**Proteins of urinary extracellular vesicles from healthy human volunteers (1 to 267 of 801)**

Small and large extracellular vesicles were isolated from cell-free urine of healthy volunteers by differential centrifugation, then pooled and lysed for proteomics. Urinary vesicles are shed by cells lining the whole urinary tract, especially the kidney tubules, so their cargo is studied as a window on renal cell biology. These healthy donors served as a reference cohort in a study of diabetic kidney disease.

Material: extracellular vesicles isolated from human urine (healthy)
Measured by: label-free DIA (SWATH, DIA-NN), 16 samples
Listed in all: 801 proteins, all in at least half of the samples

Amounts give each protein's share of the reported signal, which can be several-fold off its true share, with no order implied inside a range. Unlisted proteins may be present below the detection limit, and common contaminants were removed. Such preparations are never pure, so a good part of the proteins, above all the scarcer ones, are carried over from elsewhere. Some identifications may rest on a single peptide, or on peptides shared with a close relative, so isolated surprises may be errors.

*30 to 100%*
gene name,name,known location
UMOD,Uromodulin,apical cell membrane and basolateral cell membrane

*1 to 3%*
symbol,protein,known location
APOD,Apolipoprotein D,secreted

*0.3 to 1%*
gene,protein name,known location
AMBP,Protein AMBP,secreted and endoplasmic reticulum
IGHA1/IGHA2,Immunoglobulin heavy constant alpha 1,secreted and cell membrane
IGHG1/IGHG2/IGHG3/…,Immunoglobulin heavy constant gamma 1,secreted and cell membrane
IGHG2/IGHG3/IGHG4,Immunoglobulin heavy constant gamma 2,secreted and cell membrane
IGKC,Immunoglobulin kappa constant,secreted and cell membrane
LGALS3BP,Galectin-3-binding protein,secreted and extracellular space
UBB/UBC/RPS27A/…,Polyubiquitin-B,cytoplasm and nucleus

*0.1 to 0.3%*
gene,name,known location
ACTB/ACTG1,"Actin, cytoplasmic 1",cytoplasm and cytoskeleton
ACTG2,"Actin, gamma-enteric smooth muscle",cytoplasm and cytoskeleton
ALB,Albumin,secreted
ANPEP,Aminopeptidase N,cell membrane
CD9,CD9 antigen,cell membrane and membrane
CHMP1B,Charged multivesicular body protein 1b,cytoplasm and cytosol
CLU,Clusterin,secreted and cytoplasm
DEFB1,Beta-defensin 1,secreted and membrane
EGF,Pro-epidermal growth factor,membrane
EZR/MSN/RDX,Ezrin,apical cell membrane and cell projection
GAPDH,Glyceraldehyde-3-phosphate dehydrogenase,cytoplasm and cytosol
GGT1,Glutathione hydrolase 1 proenzyme,cell membrane
GPRC5C,G-protein coupled receptor family C group 5 member C,cell membrane and cytoplasmic vesicle membrane
H4C1,Histone H4,nucleus and chromosome
IGLC2/IGLC3,Immunoglobulin lambda constant 2,secreted and cell membrane
IGLC7/IGLL5/IGLC6,Immunoglobulin lambda constant 7,secreted and cell membrane
IGLL5/IGLC6,Immunoglobulin lambda-like polypeptide 5,secreted
IST1,IST1 homolog,cytoplasmic vesicle and cytoplasm
ITIH4,Inter-alpha-trypsin inhibitor heavy chain H4,secreted
KNG1,Kininogen-1,secreted and extracellular space
KRT8/KRT7/KRT4/…,"Keratin, type II cytoskeletal 8",cytoplasm and nucleus
LRP2,Low-density lipoprotein receptor-related protein 2,apical cell membrane and endosome lumen
MASP2,Mannan-binding lectin serine protease 2,secreted
MUC1,Mucin-1,apical cell membrane and secreted
PIGR,Polymeric immunoglobulin receptor,cell membrane and secreted
PODXL,Podocalyxin,apical cell membrane and cell projection
PSCA,Prostate stem cell antigen,cell membrane
RHCG,Ammonium transporter Rh type C,cell membrane and apical cell membrane
SDCBP,Syntenin-1,cell junction and focal adhesion
SERPINA1,Alpha-1-antitrypsin,secreted and endoplasmic reticulum
SERPINA5,Plasma serine protease inhibitor,secreted and extracellular space
SERPING1,Plasma protease C1 inhibitor,secreted
VASN,Vasorin,membrane and secreted

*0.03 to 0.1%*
gene,protein name,known location
ACP2,Lysosomal acid phosphatase,lysosome
ACTBL2,Beta-actin-like protein 2,cytoplasm and cytoskeleton
ALDOB,Fructose-bisphosphate aldolase B,cytoplasm and cytosol
AMY2A/AMY2B,Pancreatic alpha-amylase,secreted and extracellular space
ANXA1,Annexin A1,nucleus and cytoplasm
ANXA11,Annexin A11,cytoplasm and melanosome
ANXA13/ANXA11,Annexin A13,apical cell membrane and cell membrane
ANXA2,Annexin A2,secreted and extracellular space
AQP1,Aquaporin-1,cell membrane
AQP2,Aquaporin-2,apical cell membrane and basolateral cell membrane
ASAH1,Acid ceramidase,lysosome and secreted
BROX,BRO1 domain-containing protein BROX,nucleus
CD14,Monocyte differentiation antigen CD14,cell membrane and secreted
CD59,CD59 glycoprotein,cell membrane and secreted
CD63,CD63 antigen,cell membrane and lysosome
CHMP2A,Charged multivesicular body protein 2a,late endosome membrane and nucleus
CHMP5,Charged multivesicular body protein 5,cytoplasm and cytosol
COL15A1,Collagen alpha-1(XV) chain,secreted and extracellular space
COL6A1,Collagen alpha-1(VI) chain,secreted and extracellular space
CTSD,Cathepsin D,lysosome and melanosome
CUBN,Cubilin,apical cell membrane and cell membrane
DEFA1/DEFA3,Neutrophil defensin 1,secreted
DPEP1,Dipeptidase 1,apical cell membrane and cell projection
DPP4,Dipeptidyl peptidase 4,secreted and cell membrane
ENO1,Alpha-enolase,cytoplasm and cell membrane
GAA,Lysosomal alpha-glucosidase,lysosome
GLB1,Beta-galactosidase,lysosome and cytoplasm
GNA13,Guanine nucleotide-binding protein subunit alpha-13,cell membrane and melanosome
GNB1/GNB2/GNB4,Guanine nucleotide-binding protein G(I)/G(S)/G(T) subunit beta-1,
GPRC5A,Retinoic acid-induced protein 3,cell membrane and cytoplasmic vesicle membrane
GPRC5B,G-protein coupled receptor family C group 5 member B,cell membrane and cytoplasmic vesicle membrane
H2AC21,Histone H2A type 2-B,nucleus and chromosome
H2BC11/H2BC5/H2BC4/…,Histone H2B type 1-J,nucleus and chromosome
HACD1,Very-long-chain (3R)-3-hydroxyacyl-CoA dehydratase 1,endoplasmic reticulum
HBA1,Hemoglobin subunit alpha,
HBB,Hemoglobin subunit beta,
HBD/HBB,Hemoglobin subunit delta,
HERC2,E3 ubiquitin-protein ligase HERC2,cytoplasm and cytoskeleton
HSPA8,Heat shock cognate 71 kDa protein,cytoplasm and melanosome
HSPG2,Basement membrane-specific heparan sulfate proteoglycan core protein,secreted and extracellular space
IGHA2,Immunoglobulin heavy constant alpha 2,secreted and cell membrane
IGHV1-18/IGHV1-2,Immunoglobulin heavy variable 1-18,secreted and cell membrane
IGHV3-74/IGHV3-48/IGHV3-7,Immunoglobulin heavy variable 3-74,secreted and cell membrane
IGKV2D-29/IGKV2-29/IGKV2-30,Immunoglobulin kappa variable 2D-29,secreted and cell membrane
IGKV3-11,Immunoglobulin kappa variable 3-11,secreted and cell membrane
IGKV3-20,Immunoglobulin kappa variable 3-20,secreted and cell membrane
IGKV3-7,Probable non-functional immunoglobulin kappa variable 3-7,secreted and cell membrane
IQGAP1,Ras GTPase-activating-like protein IQGAP1,cell membrane and nucleus
JCHAIN,Immunoglobulin J chain,secreted
KIAA1586,E3 SUMO-protein ligase KIAA1586,
LAMP1,Lysosome-associated membrane glycoprotein 1,lysosome and endosome membrane
LAMP2,Lysosome-associated membrane glycoprotein 2,lysosome and endosome membrane
LDHA/LDHB/LDHC,L-lactate dehydrogenase A chain,cytoplasm
LDHB,L-lactate dehydrogenase B chain,cytoplasm and mitochondrion
LMAN2,Vesicular integral-membrane protein VIP36,endoplasmic reticulum and Golgi
MAN1A1,"Mannosyl-oligosaccharide 1,2-alpha-mannosidase IA",Golgi
MME,Neprilysin,cell membrane
MXRA8,Matrix remodeling-associated protein 8,cell membrane and cell junction
NAPSA,Napsin-A,secreted
NUTF2,Nuclear transport factor 2,cytoplasm and cytosol
OLFM4,Olfactomedin-4,secreted and extracellular space
PDCD6IP,Programmed cell death 6-interacting protein,cytoplasm and cytosol
PLSCR1,Phospholipid scramblase 1,cell membrane and nucleus
PROM1,Prominin-1,apical cell membrane and cell projection
PTGDS,Prostaglandin-H2 D-isomerase,rough endoplasmic reticulum and nucleus
QPCT,Glutaminyl-peptide cyclotransferase,secreted
RAB13/RAB15/RAB8A/…,Ras-related protein Rab-13,cell membrane and cytoplasmic vesicle membrane
RAB5A/RAB5C/RAB5B,Ras-related protein Rab-5A,cell membrane and early endosome membrane
RAC2/RAC1,Ras-related C3 botulinum toxin substrate 2,cytoplasm
RAP1B/RAP1A,Ras-related protein Rap-1b,cell membrane and cytoplasm
RNASE2,Non-secretory ribonuclease,lysosome and cytoplasmic granule
S100A8,Protein S100-A8,secreted and cytoplasm
SECTM1,Secreted and transmembrane protein 1,cell membrane and secreted
SERPINA3,Alpha-1-antichymotrypsin,secreted
SLC12A3,Solute carrier family 12 member 3,cell membrane and apical cell membrane
SLC2A5,"Solute carrier family 2, facilitated glucose transporter member 5",apical cell membrane and cell membrane
SLC44A2,Choline transporter-like protein 2,cell membrane and mitochondrion
SPP1,Osteopontin,secreted
STOM,Stomatin,cell membrane and cytoplasm
THY1,Thy-1 membrane glycoprotein,cell membrane
TPP1,Tripeptidyl-peptidase 1,lysosome and melanosome
TSPAN1,Tetraspanin-1,cell membrane and lysosome
VPS4A,Vacuolar protein sorting-associated protein 4A,late endosome membrane and midbody
VPS4B/VPS4A,Vacuolar protein sorting-associated protein 4B,late endosome membrane
VTN,Vitronectin,secreted and extracellular space
XPNPEP2,Xaa-Pro aminopeptidase 2,cell membrane

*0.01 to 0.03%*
gene name,protein,known location
A1BG,Alpha-1B-glycoprotein,secreted
A2M,Alpha-2-macroglobulin,secreted
ABCB1,ATP-dependent translocase ABCB1,cell membrane and apical cell membrane
ACP3,Prostatic acid phosphatase,secreted and cell membrane
ACY1,Aminoacylase-1,cytoplasm
AHSG,Alpha-2-HS-glycoprotein,secreted
AKR1A1,Aldo-keto reductase family 1 member A1,cytoplasm and cytosol
AKR1B1,Aldo-keto reductase family 1 member B1,cytoplasm
ALDOA,Fructose-bisphosphate aldolase A,cytoplasm and myofibril
ANXA3,Annexin A3,
ANXA4,Annexin A4,zymogen granule membrane
ANXA5,Annexin A5,
ANXA7,Annexin A7,
APCS,Serum amyloid P-component,secreted
APOE,Apolipoprotein E,secreted and extracellular space
ARF3/ARF1,ADP-ribosylation factor 3,Golgi and cytoplasm
ARF4/ARF5,ADP-ribosylation factor 4,Golgi and membrane
ARF6,ADP-ribosylation factor 6,cytoplasm and cytosol
ARFIP1,Arfaptin-1,Golgi
ASS1,Argininosuccinate synthase,cytoplasm and cytosol
AZGP1,Zinc-alpha-2-glycoprotein,secreted
BHMT/BHMT2,Betaine--homocysteine S-methyltransferase 1,cytoplasm and cytosol
C1RL,Complement C1r subcomponent-like protein,secreted
C3,Complement C3,secreted and cell surface
CA2,Carbonic anhydrase 2,cytoplasm and cell membrane
CAPN7,Calpain-7,nucleus
CBR1,Carbonyl reductase [NADPH] 1,cytoplasm
CD44,CD44 antigen,cell membrane and cell projection
CD81,CD81 antigen,cell membrane and basolateral cell membrane
CDC42,Cell division control protein 42 homolog,cell membrane and cytoplasm
CFL1,Cofilin-1,nucleus and cytoplasm
CHMP2B,Charged multivesicular body protein 2b,cytoplasm and cytosol
CHMP4B,Charged multivesicular body protein 4b,cytoplasm and cytosol
CNDP2,Cytosolic non-specific dipeptidase,cytoplasm
CNFN,Cornifelin,cytoplasm
CP,Ceruloplasmin,secreted
CPN2,Carboxypeptidase N subunit 2,secreted
CPVL,Probable serine carboxypeptidase CPVL,
CST3,Cystatin-C,secreted
CTSB,Cathepsin B,lysosome and melanosome
CTSG,Cathepsin G,cell membrane and cytoplasmic granule
CYBRD1,Plasma membrane ascorbate-dependent reductase CYBRD1,cell membrane and apical cell membrane
CYP21A2,Steroid 21-hydroxylase,endoplasmic reticulum and microsome membrane
CYSTM1,Cysteine-rich and transmembrane domain-containing protein 1,membrane
DNASE1,Deoxyribonuclease-1,secreted and zymogen granule
EEF1A2,Elongation factor 1-alpha 2,endoplasmic reticulum
EHD1,EH domain-containing protein 1,recycling endosome membrane and early endosome membrane
ELANE,Neutrophil elastase,cytoplasmic vesicle and phagosome
ENPEP,Glutamyl aminopeptidase,cell membrane
EPS8L2,Epidermal growth factor receptor kinase substrate 8-like protein 2,cytoplasm and cell projection
F2,Prothrombin,secreted and extracellular space
FCGBP,IgGFc-binding protein,secreted
FGA,Fibrinogen alpha chain,secreted
FLOT1,Flotillin-1,cell membrane and endosome
GAS6,Growth arrest-specific protein 6,secreted
GGH,Gamma-glutamyl hydrolase,secreted and extracellular space
GM2A,Ganglioside GM2 activator,lysosome
GNA11/GNAQ,Guanine nucleotide-binding protein subunit alpha-11,cell membrane and cytoplasm
GNAI2/GNAI3/GNAI1,Guanine nucleotide-binding protein G(i) subunit alpha-2,cytoplasm and cytoskeleton
GNAS,Guanine nucleotide-binding protein G(s) subunit alpha isoforms short,cell membrane
GNB2,Guanine nucleotide-binding protein G(I)/G(S)/G(T) subunit beta-2,cytoplasm and perinuclear region
GSN,Gelsolin,cytoplasm and cytoskeleton
GSTA1/GSTA2,Glutathione S-transferase A1,cytoplasm
H2AC4/H2AZ1/H2AC20/…,Histone H2A type 1-B/E,nucleus and chromosome
H2BC5/H2BC4/H2BC18/…,Histone H2B type 1-D,nucleus and chromosome
H3-7,Histone H3-7,nucleus and chromosome
HP,Haptoglobin,secreted
HPX,Hemopexin,secreted
HSPA1A/HSPA1B,Heat shock 70 kDa protein 1A,cytoplasm and nucleus
HSPA5/HSPA8/HSPA2,Endoplasmic reticulum chaperone BiP,endoplasmic reticulum and melanosome
HSPA7,Putative heat shock 70 kDa protein 7,
HSPB1,Heat shock protein beta-1,cytoplasm and nucleus
IGFBP7,Insulin-like growth factor-binding protein 7,secreted
IGHG4,Immunoglobulin heavy constant gamma 4,secreted and cell membrane
IGHM,Immunoglobulin heavy constant mu,secreted and cell membrane
IGHV3-43/IGHV3-48/IGHV3-13/…,Immunoglobulin heavy variable 3-43,secreted and cell membrane
IGHV4-34,Immunoglobulin heavy variable 4-34,secreted and cell membrane
IGKV4-1,Immunoglobulin kappa variable 4-1,secreted and cell membrane
ITM2B,Integral membrane protein 2B,Golgi and cell membrane
KLK1,Kallikrein-1,
KRT20,"Keratin, type I cytoskeletal 20",cytoplasm
LRG1,Leucine-rich alpha-2-glycoprotein,secreted
LTF,Lactotransferrin,secreted and cytoplasmic granule
LYZ,Lysozyme C,secreted
MAL2,Protein MAL2,cell membrane and apical cell membrane
MDH1,"Malate dehydrogenase, cytoplasmic",cytoplasm and cytosol
MGAM,Maltase-glucoamylase,apical cell membrane
MMRN2,Multimerin-2,secreted and extracellular space
MPO,Myeloperoxidase,lysosome
MSN,Moesin,cell membrane and cytoplasm
MVB12A,Multivesicular body subunit 12A,cytoplasm and nucleus
NAGLU,Alpha-N-acetylglucosaminidase,lysosome
NID1,Nidogen-1,secreted and extracellular space
P0DOX7,Immunoglobulin kappa light chain,secreted and cell membrane
PDCD6,Programmed cell death protein 6,endoplasmic reticulum and cytoplasmic vesicle
PEBP1,Phosphatidylethanolamine-binding protein 1,cytoplasm
PEF1,Peflin,cytoplasm and endoplasmic reticulum
PFN1,Profilin-1,cytoplasm and cytoskeleton
PGA3,Pepsin A-3,secreted
PGK1,Phosphoglycerate kinase 1,cytoplasm and cytosol
PGLS,6-phosphogluconolactonase,cytoplasm
PGLYRP1,Peptidoglycan recognition protein 1,secreted and cytoplasmic granule
PKM,Pyruvate kinase PKM,cytoplasm and nucleus
POTEJ/ACTB/ACTG1,POTE ankyrin domain family member J,
PPIA,Peptidyl-prolyl cis-trans isomerase A,cytoplasm and secreted
PRDX2/PRDX1,Peroxiredoxin-2,cytoplasm
PRDX6,Peroxiredoxin-6,cytoplasm and lysosome
PROCR,Endothelial protein C receptor,membrane
PROM2,Prominin-2,apical cell membrane and basolateral cell membrane
PROZ,Vitamin K-dependent protein Z,secreted
RAB15,Ras-related protein Rab-15,cell membrane
RAB35,Ras-related protein Rab-35,cell membrane and membrane
RAC1,Ras-related C3 botulinum toxin substrate 1,cell membrane and melanosome
RHOC/RHOA,Rho-related GTP-binding protein RhoC,cell membrane and cleavage furrow
RNASE1,Ribonuclease pancreatic,secreted
ROBO4,Roundabout homolog 4,
SHMT1,"Serine hydroxymethyltransferase, cytosolic",cytoplasm
SLC12A1,Solute carrier family 12 member 1,apical cell membrane
SLC36A2,Proton-coupled amino acid transporter 2,cell membrane and endoplasmic reticulum
SLC3A2,Amino acid transporter heavy chain SLC3A2,apical cell membrane and cell membrane
SLC44A4,Choline transporter-like protein 4,membrane and apical cell membrane
SLURP2,Secreted Ly-6/uPAR domain-containing protein 2,secreted
TF,Serotransferrin,secreted
TMBIM1,Protein lifeguard 3,membrane and lysosome
TMPRSS2,Transmembrane protease serine 2,cell membrane and secreted
TPI1,Triosephosphate isomerase,cytoplasm
TSG101,Tumor susceptibility gene 101 protein,cytoplasm and early endosome membrane
TTN,Titin,cytoplasm and nucleus
TTR,Transthyretin,secreted and cytoplasm
UEVLD,Ubiquitin-conjugating enzyme E2 variant 3,
UPK1A,Uroplakin-1a,membrane
UPK2,Uroplakin-2,cell membrane
UTY,Histone demethylase UTY,nucleus
VMO1,Vitelline membrane outer layer protein 1 homolog,secreted
VPS37D,Vacuolar protein sorting-associated protein 37D,late endosome membrane
VTA1,Vacuolar protein sorting-associated protein VTA1 homolog,cytoplasm and endosome membrane
YWHAQ/YWHAB/SFN/…,14-3-3 protein theta,cytoplasm
YWHAZ,14-3-3 protein zeta/delta,cytoplasm and melanosome
ZG16B,Pancreatic adenocarcinoma up-regulated factor,secreted and cytoplasm

Uromodulin, the main protein made by the thick ascending limb of the loop of Henle, leads the list. Vesicle markers such as CD9, CD63, syntenin-1 and the ESCRT-associated proteins IST1 and CHMP1B appear alongside kidney epithelial proteins including megalin (LRP2), podocalyxin, aminopeptidase N, GGT1 and RHCG. Immunoglobulins, albumin and other plasma proteins co-isolate from urine, and prostate stem cell antigen likely reflects a contribution from the lower urinary tract (urothelium, and prostate in men).